Title: Gallus gallus YJU2 (Splicing factor YJU2)

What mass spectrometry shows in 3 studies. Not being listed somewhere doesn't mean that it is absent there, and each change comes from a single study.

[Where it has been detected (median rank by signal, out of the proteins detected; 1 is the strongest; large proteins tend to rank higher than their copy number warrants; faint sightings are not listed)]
• midbrain [no. 1800 of 5800 (1 study)]
• chondrogenic micromass culture [no. 3300 of 5900 (1 study)]

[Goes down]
• chondrogenic micromass cultures from chicken embryonic limb bud chondroprogenitor cells; day 6 vs day 1 of chondrogenic culture: 1.9x (n=3)

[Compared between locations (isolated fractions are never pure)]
• Gallus gallus embryo cells; migrasomes (trypsin) vs cell body: 1.5x lower (n=2)